== Anti-HA interactome of C-terminally truncated Cdk6 in mouse BCR-ABL p185 pre/pro-B leukemia cells ==

Mouse pre/pro-B leukemia cell lines were made by transforming Cdk6-deficient bone marrow cells with the BCR-ABL p185 oncogene, then re-expressing HA-tagged Cdk6 lacking its C-terminal tail. Anti-HA pull-downs from these cells are compared with pull-downs from the parental Cdk6-deficient cells, which have no HA-tagged bait and so show nonspecific background. CDK6 is a cell-cycle kinase activated by D-type cyclins and inhibited by INK4 proteins, and its C-terminus is unique among cell-cycle CDKs.

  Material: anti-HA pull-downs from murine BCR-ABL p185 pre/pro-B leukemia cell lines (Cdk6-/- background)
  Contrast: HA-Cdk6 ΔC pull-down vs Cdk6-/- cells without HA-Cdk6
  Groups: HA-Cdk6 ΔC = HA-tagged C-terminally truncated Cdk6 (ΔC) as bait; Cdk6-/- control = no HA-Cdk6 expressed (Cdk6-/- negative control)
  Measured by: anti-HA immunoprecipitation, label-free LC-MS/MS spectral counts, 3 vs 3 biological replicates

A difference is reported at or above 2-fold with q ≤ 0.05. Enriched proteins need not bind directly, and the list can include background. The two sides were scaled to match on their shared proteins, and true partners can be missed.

Of 1587 proteins tested, 2 were enriched.

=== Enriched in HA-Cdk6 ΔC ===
{"gene name": "Cdk6", "name": "Protein kinase domain-containing protein", "fold change": "160x"}

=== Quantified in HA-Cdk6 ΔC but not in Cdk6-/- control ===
{"gene": "Sbno1", "protein name": "Sbno1 protein", "replicates detected": "3/3"}

Besides the Cdk6 bait itself, Sbno1 is also enriched over background.